Zygote defective protein 12 (zyg-12), Caenorhabditis elegans

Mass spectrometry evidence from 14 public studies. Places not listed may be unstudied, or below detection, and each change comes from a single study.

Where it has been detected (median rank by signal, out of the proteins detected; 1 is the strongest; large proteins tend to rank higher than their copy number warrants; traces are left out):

- whole organism  #1800 of 4800 (4 studies, 740 to 2900)
- gonad  #1300 of 2500 (1 study)
- young adult  #2300 of 5200 (2 studies, 1400 to 3100)
- whole animal  #2400 of 5200 (2 studies, 2100 to 2700)
- whole body  #3100 of 5200 (4 studies, 2800 to 3600)

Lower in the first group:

- adult day 12 vs adult day 2, both control RNAi [whole adult Caenorhabditis elegans worms fed E. coli HT115]: 1.7× (n=5)

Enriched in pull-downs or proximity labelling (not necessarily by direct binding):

- DAF-16::TurboID pull-down vs control line pull-down, wild-type background [streptavidin pull-downs of biotinylated proteins from whole Caenorhabditis elegans animals]: 49× (n=3)
- DAF-16::TurboID pull-down in daf-2(e1370) vs control line pull-down [streptavidin pull-downs of biotinylated proteins from whole Caenorhabditis elegans animals]: 48× (n=3)

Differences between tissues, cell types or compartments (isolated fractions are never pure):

- gonad vs intestine, tissue pooled from five worms [Caenorhabditis elegans]: 30× higher (n=4)